# Trypanosoma cruzi Peptidyl-prolyl cis-trans isomerase (Tc00.1047053506925.300)

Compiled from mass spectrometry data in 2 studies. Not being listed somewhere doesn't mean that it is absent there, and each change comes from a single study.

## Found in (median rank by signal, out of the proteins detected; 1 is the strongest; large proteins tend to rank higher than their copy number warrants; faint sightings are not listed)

- epimastigotes	no. 20 of 7500 (1 study)
- amastigotes	no. 24 of 4700 (1 study)
- trypomastigotes	no. 29 of 3400 (1 study)
- cultured cells (Trypanosoma cruzi with Rattus norvegicus)	no. 110 of 3100 (1 study)
- cultured cells	no. 130 of 3200 (1 study)

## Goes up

- cell-derived trypomastigotes vs epimastigotes — Trypanosoma cruzi Sylvio X10 cell culture-derived trypomastigotes from infected H9-C2 cardiomyocyte cultures vs Trypanosoma cruzi Sylvio X10 epimastigotes from axenic culture — 1.5× (n=4)